Title: cyoA (Cytochrome bo(3) ubiquinol oxidase subunit 2), Pseudomonas aeruginosa

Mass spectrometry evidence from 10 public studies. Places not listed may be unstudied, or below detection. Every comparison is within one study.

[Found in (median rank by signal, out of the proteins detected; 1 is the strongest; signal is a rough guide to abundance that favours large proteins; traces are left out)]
- cultured cells (Pseudomonas aeruginosa with Pseudomonas phage phiKZ) | no. 1300 of 3000 (2 studies, 1100 to 1500)
- cultured cells | no. 1400 of 3300 (5 studies, 230 to 2700)
- cultured cells (Pseudomonas aeruginosa with Pseudomonas phage WCHPA-P1) | no. 1700 of 3400 (1 study)

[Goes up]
- oxaborole-resistant mutant 11 vs wild type — Pseudomonas aeruginosa cultured in LB medium to early stationary phase — 2.4-fold (n=4)
- nutrient-replete growth vs 48 h nitrogen starvation — Pseudomonas aeruginosa UCBPP-PA14 cells in MOPS minimal medium — 3.2-fold (n=4)

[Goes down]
- 10 µM D3 vs DMSO — Pseudomonas aeruginosa PAO1 cells — 2-fold (n=4)